Frizzled-7 (FZD7) in Homo sapiens

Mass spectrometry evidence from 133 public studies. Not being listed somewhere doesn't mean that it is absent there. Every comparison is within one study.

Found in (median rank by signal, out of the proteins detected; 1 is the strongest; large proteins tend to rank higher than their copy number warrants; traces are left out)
  temporal artery  no. 370 of 4200 (1 study)
  IMR-90 cells  no. 560 of 7500 (1 study)
  urine  no. 510 of 2300 (2 studies, 500 to 510)
  occipital artery  no. 1000 of 4200 (1 study)
  anterior lens capsule  no. 1200 of 5500 (1 study)
  neural stem cells  no. 1700 of 8400 (2 studies, 1600 to 1900)
  myotubes  no. 1500 of 4800 (1 study)
  skin fibroblasts  no. 1600 of 4900 (4 studies, 470 to 2400)
  placenta  no. 1200 of 2500 (1 study)
  HFFF2 cells  no. 2500 of 6700 (1 study)
  hESC-derived organoids  no. 2700 of 7200 (1 study)
  stem cell-derived cardiomyocyte aggregates  no. 2000 of 4000 (1 study)
  cytotrophoblast progenitor cells  no. 1800 of 2900 (1 study)
  cultured adipocytes  no. 2600 of 6000 (1 study)
  induced pluripotent stem cells  no. 3000 of 7700 (10 studies, middle half 2700 to 4100)
  3D bone model  no. 2100 of 3300 (1 study)
  MRC-5 cells (Homo sapiens with Simian adenovirus Y25 with Severe acute respiratory syndrome coronavirus 2)  no. 2800 of 5900 (1 study)
  embryoid bodies  no. 3600 of 9500 (1 study)
  pluripotent stem cells  no. 2800 of 5600 (1 study)
  MRC-5 cells  no. 2800 of 5900 (1 study)
  H9 embryonic stem cells  no. 2500 of 4600 (1 study)
  PANC-1 cells  no. 3600 of 8600 (1 study)
  pancreatic cancer cells  no. 2500 of 4000 (1 study)
  medulloblastoma  no. 3700 of 8200 (1 study)
  skin tumor  no. 3300 of 6500 (1 study)
  medulloblastoma tumor  no. 3700 of 8300 (1 study)
  RH36 cells  no. 2700 of 4300 (1 study)
  iPSC-derived astrocytes  no. 3400 of 6800 (2 studies, 2700 to 4200)
  differentiated neural progenitor cells  no. 3300 of 5900 (1 study)
  RD cells  no. 3800 of 7700 (2 studies, 1500 to 6100)
  gingival fibroblasts (Homo sapiens with Human alphaherpesvirus 1)  no. 3100 of 5200 (1 study)
  Ewing sarcoma cells  no. 3700 of 7300 (1 study)
  HSMM-C3 cells  no. 2900 of 4100 (1 study)
  glioma stem cells  no. 3800 of 7000 (1 study)
  SK-N-BE(2) cells  no. 3900 of 7600 (1 study)
  dermal fibroblasts  no. 3700 of 6100 (4 studies, 3500 to 4400)
  iPSC-derived midbrain progenitor cells  no. 4000 of 6700 (1 study)
  fibroblasts  no. 4300 of 7500 (2 studies, 3900 to 4700)
  COR-L24 cells  no. 4700 of 8500 (1 study)
  embryonic stem cells  no. 4300 of 6900 (3 studies, 2300 to 4700)
  HEK293 cells  no. 4500 of 7600 (4 studies, 3100 to 5200)
  WM239A cells  no. 4300 of 7100 (1 study)
  SW480 cells  no. 4600 of 7800 (2 studies, 4100 to 5200)
  mesangial cells  no. 4400 of 6800 (1 study)
  SH-SY5Y cells  no. 5000 of 8400 (3 studies, 2800 to 5400)
  fibroblasts (Homo sapiens with Murine respirovirus)  no. 4600 of 7300 (1 study)
  foreskin fibroblasts  no. 4600 of 7200 (1 study)
  BT-20 cells  no. 4900 of 8100 (1 study)
  thoracic aorta  no. 4600 of 6800 (1 study)
  Huh7 cells  no. 4900 of 7700 (2 studies, 4400 to 5400)
  breast  no. 4800 of 7300 (1 study)
  Ishikawa cells  no. 4700 of 6800 (1 study)
  DAOY cells  no. 4800 of 7000 (1 study)
  MDA-MB-231 cells  no. 5000 of 7700 (3 studies, 2900 to 5400)
  MCF-7 cells  no. 5000 of 7400 (1 study)
  SW1990 cells  no. 4900 of 7000 (1 study)
  HEK293T cells  no. 5200 of 7800 (1 study)
  valve interstitial cells  no. 5200 of 7600 (1 study)
  A549 cells (Homo sapiens with Influenza A virus)  no. 5700 of 8600 (1 study)
  U2OS cells  no. 5900 of 9000 (2 studies, 4800 to 6900)
  D283 Med cells  no. 6300 of 9600 (1 study)
  ovarian tumor  no. 6100 of 8900 (1 study)
  kidney tubular epithelial cells  no. 6300 of 9200 (1 study)

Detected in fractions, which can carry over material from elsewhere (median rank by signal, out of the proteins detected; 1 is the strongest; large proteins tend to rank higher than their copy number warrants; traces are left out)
  T128 cells, cell surface  no. 150 of 2800 (1 study)
  IMR-90 cells, insoluble fraction  no. 310 of 7300 (1 study)
  HFFF-TERT fibroblasts, cell surface  no. 180 of 1900 (2 studies, 170 to 180)
  pancreatic stellate cells, cell surface  no. 300 of 1800 (1 study)
  HaCaT cells, cell surface  no. 260 of 1100 (1 study)
  induced pluripotent stem cells, mitochondria-enriched membranes  no. 470 of 3300 (1 study)
  HF-TERT fibroblasts, cell surface (Homo sapiens with human cytomegalovirus)  no. 380 of 1700 (1 study)
  OVCAR-8 cells, cell surface  no. 340 of 1300 (1 study)
  IMR-90 cells, soluble fraction  no. 900 of 7100 (1 study)
  amniotic fluid, extracellular vesicles  no. 810 of 3400 (1 study)
  iPSC-derived astrocytes, extracellular vesicles  no. 1000 of 3600 (1 study)
  iPSC-derived astrocytes, extracellular vesicles (Homo sapiens with JC polyomavirus)  no. 1100 of 3600 (1 study)

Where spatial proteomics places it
  plasma membrane  SGBS adipocytes

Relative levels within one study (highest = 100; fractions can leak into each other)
  soft tissue cancer cell lines 100, bone cancer cell lines 93, central nervous system cancer cell lines 89, urinary tract cancer cells 74, down to prostate cancer cell lines 14
  HCC1143 cells 100, HCC38 cells 49, MDA-MB-157 cells 38, BT-20 cells 33, down to T47D cells 15
  induced pluripotent stem cells 100, foreskin fibroblasts 54, embryoid bodies 38
  induced pluripotent stem cells 100, HT-29 cells 11, RKO cells 10
  embryonic stem cells 100, foreskin fibroblasts 64, embryoid bodies 36
  SNU-182 cells 100, PH5CH hepatocytes 70, HLF cells 49, HLE cells 45, down to Huh7 cells 34
  SNU-182 cells 100, PH5CH cells 70, PH5CH-LTm cells 59, HLF cells 49, down to Huh7 cells 34

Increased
  SARS-CoV-2 infection (24 h) vs mock — human Caco-2 cells — 1.4-fold (n=3)
  Torin plus CK2 inhibitor vs Torin alone — cultured human cells (FamC set) — 1.4-fold (n=4)
  Torin plus ATR inhibitor vs Torin alone — cultured human cells (FamB set) — 1.5-fold (n=4)
  doxycycline-induced EWSR1-FLI1 knockdown vs untreated — human EW-7 Ewing sarcoma cells with doxycycline-inducible EWSR1-FLI1 shRNA — 1.9-fold (n=3)
  MLN4924 (2 µM, 24 h) vs DMSO — human HEK293T cells — 2.3-fold (n=3)
  MG132 (from 2 h after infection) vs no MG132, in vaccinia virus infection at 12 h — human HFFF-TERT fibroblasts — 1.4-fold (n=3)
  RSL3 vs vehicle (DMSO) — human HT-1080 fibrosarcoma cells — 1.9-fold (n=3)
  10 mM FAC vs untreated — human Huh7 hepatoma cells — 1.7-fold (n=4)
  10 mM FAC with copper vs untreated — human Huh7 hepatoma cells — 1.9-fold (n=4)
  day 4 of differentiation vs day 0 iPSCs — human Ff-I01 iPSCs differentiated into hepatocyte-like cells in 2D culture — 5-fold (n=2)
  day 7 of differentiation vs day 0 iPSCs — human Ff-I01 iPSCs differentiated into hepatocyte-like cells in 2D culture — 2.6-fold (n=3)
  day 9 of differentiation vs day 0 iPSCs — human Ff-I01 iPSCs differentiated into hepatocyte-like cells in 2D culture — 2.1-fold (n=3)
  day 11 of differentiation vs day 0 iPSCs — human Ff-I01 iPSCs differentiated into hepatocyte-like cells in 2D culture — 1.9-fold (n=3)
  pitavastatin (24 h) vs DMSO, in BRAF-inhibitor resistant cells — human K029A melanoma cells — 1.6-fold (n=3)
  MDA-MB-231 triple-negative breast cancer cells vs non-tumorigenic MCF-10A cells — human MDA-MB-231 breast cancer cells vs human MCF-10A breast epithelial cells — 1.8-fold (n=9)
  radioresistant vs parental (radiosensitive) — human MDA-MB-231 triple-negative breast cancer cells — 2.4-fold (n=3)
  RMC-7977 (168 h) vs DMSO — human PANC-1 pancreatic cancer cells — 2.9-fold (n=3)
  day 3 vs day 0 of neuronal induction, 2D culture — human ReNcell neural stem cells differentiated into neurons — 2-fold (n=2)
  day 8 vs day 0 of neuronal induction, 2D culture — human ReNcell neural stem cells differentiated into neurons — 2.2-fold (n=2)
  day 18 vs day 0 of neuronal induction, 2D culture — human ReNcell neural stem cells differentiated into neurons — 1.9-fold (n=2)
  day 3 vs day 0 of neuronal induction, 3D culture — human ReNcell neural stem cells differentiated into neurons — 1.6-fold (n=2); this study has 2 more such comparisons
  differentiated vs undifferentiated, wild type — human SH-SY5Y neuroblastoma cells — quantified only in Diff WT (n=3)
  VZV infection (48 h) vs uninfected — human SK-N-BE2 neuroblastoma cells — 1.7-fold (n=12)
  chloroquine vs untreated, both in MAP1LC3B knockout — small extracellular vesicles from human triple-negative breast cancer cells — 1.6-fold (n=2)

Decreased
  riboflavin-deficient vs 1 µM riboflavin medium, 144 h — human A375 melanoma cells — 1.7-fold (n=5)
  bleomycin (60 ug/mL, 72 h) vs DMSO control — human A549 lung adenocarcinoma cells — 1.7-fold (n=5)
  shRPL3 with RPL3L expression vs parental RPL3-expressing cells, both with doxycycline for 8 days — human AC16 cardiomyocyte cell line cells — 1.7-fold (n=3)
  HIV-1 and SARS-CoV-2 co-infection vs mock — primary human brain astrocytes cultured from healthy cortical tissue — 1.7-fold (n=3)
  SARS-CoV-2 infection (24 h) vs mock — human Calu-3 cells — 1.3-fold (n=3)
  subarachnoid hemorrhage vs control — cerebrospinal fluid from human patients — 1.5-fold (n=4)
  cortical organoids (IDMA medium) vs undifferentiated iPSCs — 10-week cortical organoids differentiated from human induced pluripotent stem cells vs human induced pluripotent stem cells (UCLiOO017-A-1 line) — 1.6-fold (n=3)
  rosiglitazone vs solvent control — adipocytes differentiated in culture from stromal vascular fraction cells of human subcutaneous adipose tissue — 8.1-fold (n=7)
  embryoid bodies vs iPSCs — embryoid bodies differentiated from human hi12 iPSCs vs human hi12 induced pluripotent stem cells — 2.6-fold (n=3)
  embryoid body differentiation vs undifferentiated stem cells — embryoid bodies differentiated from human HS980 embryonic stem cells vs human HS980 embryonic stem cells — 2.8-fold (n=3)
  BI03058451 (1 µM, 24 h) vs DMSO — human HEK293 cells — 1.7-fold (n=3)
  cycloheximide (100 µg/ml, 24 h) vs DMSO — human HEK293 cells — 1.6-fold (n=3)
  CC-885 (1 µM, 24 h) vs DMSO — human HEK293 cells — 1.7-fold (n=3)
  HCMV infection (48 h) vs mock, in wild-type cells — human HFF-1 foreskin fibroblasts — 1.8-fold (n=4)
  HCMV infection (72 h) vs mock, in wild-type cells — human HFF-1 foreskin fibroblasts — 2.2-fold (n=4)
  HCMV infection (48 h) vs mock, in ZAP knockout cells — human HFF-1 foreskin fibroblasts — 2.1-fold (n=4)
  HCMV infection (72 h) vs mock, in ZAP knockout cells — human HFF-1 foreskin fibroblasts — 2.3-fold (n=4)
  vaccinia virus infection (18 h) vs mock — human HFFF-TERT fibroblasts, cell-surface glycoprotein enrichment — 1.4-fold (n=2)
  replicative senescent vs proliferative — NP-40-insoluble fraction of human IMR90 lung fibroblasts — 1.9-fold (n=4)
  replicative senescent vs proliferative, both ATP-supplemented — NP-40-insoluble fraction of human IMR90 lung fibroblasts — 2.1-fold (n=4)
  Inflachromene (5 days) vs untreated — proliferative early-passage human IMR90 lung fibroblasts — 2.2-fold (n=3)
  DMAG-17 (3 days) vs untreated — proliferative early-passage human IMR90 lung fibroblasts — 2.2-fold (n=3)
  serum starvation (0.01% FBS, 1 day) vs complete medium — proliferative early-passage human IMR90 lung fibroblasts — 1.6-fold (n=3)
  hydrogen peroxide (2 h, lysed 24 h later) vs untreated — proliferative early-passage human IMR90 lung fibroblasts — 1.9-fold (n=3)
  induced hepatocytes vs iPSCs, both control — induced hepatocytes differentiated from human iPSCs in culture vs human induced pluripotent stem cells — 7.4-fold (n=5)
  Ngn2-induced neurons (18 days) vs hiPSCs — human hiPSC-derived Ngn2-induced neurons vs human hiPSCs — 2.6-fold (n=2)
  day 7 of neuronal induction vs undifferentiated iPSCs — human iPSC-derived cells carrying doxycycline-inducible NGN2, cultured feeder-free — quantified only in iPSC (n=3)
  JC polyomavirus infection (day 21) vs mock infection — small extracellular vesicles from the supernatant of human iPSC-derived astrocytes — 1.7-fold (n=4)
  day 17 of differentiation vs day 0 — human induced pluripotent stem cells differentiated into keratinocytes in culture — 2.3-fold (n=5)
  passage 0 vs day 17 of differentiation — human induced pluripotent stem cells differentiated into keratinocytes in culture — 3-fold (n=5)
  day 3 of neuronal differentiation vs undifferentiated iPSCs — human KOLF2.1J iPSCs differentiated into neurons in culture — 6.1-fold (n=5)
  day 10 of neuronal differentiation vs undifferentiated iPSCs — human KOLF2.1J iPSCs differentiated into neurons in culture — 9.4-fold (n=5)
  day 14 of neuronal differentiation vs undifferentiated iPSCs — human KOLF2.1J iPSCs differentiated into neurons in culture — 2.8-fold (n=5)
  day 21 of neuronal differentiation vs undifferentiated iPSCs — human KOLF2.1J iPSCs differentiated into neurons in culture — 6.4-fold (n=5)
  erdafitinib-resistant vs parental — human JMSU1 bladder cancer cells — 3.7-fold (n=3)
  pitavastatin plus GGPP vs pitavastatin alone, in BRAF-inhibitor resistant cells — human K029A melanoma cells — 1.8-fold (n=3)
  palbociclib (7 days) vs DMSO, serum-free medium for the last 24 h — human MDA-MB-231 breast cancer cells — 1.3-fold (n=3)
  WEHI-092 (10 µM, 24 h) vs DMSO — human MDA-MB-231 breast cancer cells — 2.2-fold (n=5)
  WEHI-092 (24 h) vs DMSO — human MDA-MB-231 breast cancer cells — 2.2-fold (n=5)
  day 21 neural stem cells vs day 0 iPSCs — 3D neural stem cell spheroids derived from human SBAD2 iPSCs by neural induction vs human SBAD2 induced pluripotent stem cells — quantified only in hiPSC D0 (n=5)
  day 59 duct-like organoids vs day 13 pancreatic progenitors — pancreatic cells differentiated in vitro from human embryonic stem cell line HUES8 — 1.9-fold (n=3)
  5 uM brequinar (7 days) vs DMSO — human PaTu-8902 pancreatic cancer cells — 1.4-fold (n=3)
  STAU1 knockdown vs control — human RD embryonal rhabdomyosarcoma cells — 2.7-fold (n=3)
  10 µM TBBPA vs DMSO (8 days) — in vitro differentiated human SGBS adipocytes — 1.6-fold (n=4)
  differentiation for 10 days vs undifferentiated, wild type — human SH-SY5Y neuroblastoma cells — 1.7-fold (n=3)
  2% DMSO vs N2B27 medium without DMSO — human naive pluripotent stem cells differentiated in 2D culture toward trophectoderm — 1.6-fold
  TBXT-inhibiting DARPin D4 vs control DARPin E3_5, both with IGFBP3 knockout — human UM-Chor1 chordoma cells expressing Cas9 — 3.2-fold (n=3)

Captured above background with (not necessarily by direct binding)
  anti-PD-L1 proximity biotinylation pull-down vs IgG1 isotype control — streptavidin pull-downs of surface proximity-biotinylated proteins from human BLM melanoma cells — 4-fold (n=3)
  biotinylated glycoproteins vs non-biotinylated background, TECPR2 mutant cells — cell surface of human 293T cells — quantified only in MUT surface (n=4)
  GFP-TSPN6 pull-down vs GFP alone — anti-GFP pull-downs from human MCF-7 cells overexpressing GFP-tagged proteins vs anti-GFP pull-downs from human MCF-7 cells overexpressing GFP — quantified only in GFP-TSPN6 (n=4)
  Ac4GalNAz-labelled pull-down vs vehicle (DMSO) pull-down — streptavidin pull-downs of newly synthesized extracellular matrix proteins from human NCI-H358 lung carcinoma cells grown in decellularized rat lung scaffolds — quantified only in scaffold Ac4GalNAz (n=3)

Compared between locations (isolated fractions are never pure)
  fibroblasts vs iPSCs — Homo sapiens — 1.8-fold lower (n=3)
  foreskin fibroblasts vs HS980 embryonic stem cells — Homo sapiens — 1.6-fold lower (n=3)
  HepG2 cells vs PH5CH hepatocytes — Homo sapiens — quantified only in PH5CH (n=3)
  HLE cells vs PH5CH hepatocytes — Homo sapiens — 1.6-fold lower (n=3)
  HT-29 cells vs iPSCs — Homo sapiens — 8.8-fold lower (n=3)
  extracellular vesicle fraction vs soluble factor fraction — serum-free conditioned medium of human MRC5 lung fibroblasts — 29-fold higher (n=5)
  RKO cells vs iPSCs — Homo sapiens — 10-fold lower (n=3)

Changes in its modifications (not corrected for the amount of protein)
  K569 ubiquitination (GlyGly-Lys) (O75084): SARS-CoV-2 infection (24 h) vs mock — human A549-ACE2 cells — 6.6-fold higher (n=4)
  S568 phosphorylation (O75084): LB-100 (4 µM, 12 h) vs untreated — human SW-480 colorectal adenocarcinoma cells — quantified only in untreated (n=4)